== CCDC43 (CCDC43 protein), Bos taurus ==

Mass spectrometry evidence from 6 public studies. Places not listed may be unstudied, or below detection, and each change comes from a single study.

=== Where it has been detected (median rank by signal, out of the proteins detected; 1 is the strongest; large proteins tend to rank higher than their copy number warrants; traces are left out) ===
submandibular gland | no. 1200 of 3100 (1 study)
granulosa cells | no. 1700 of 4100 (1 study)
MDBK cells | no. 1800 of 3100 (1 study)
MDBK cells (Bos taurus with Caprine alphaherpesvirus 1) | no. 1800 of 3100 (1 study)
arcuate nucleus | no. 3000 of 4300 (1 study)
testis | no. 3100 of 4400 (1 study)

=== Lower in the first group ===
primary bovine myoblast lines derived from skeletal muscle and expanded in culture | conventional differentiation medium vs undifferentiated myoblasts in myoblast medium | 1.8x (n=2)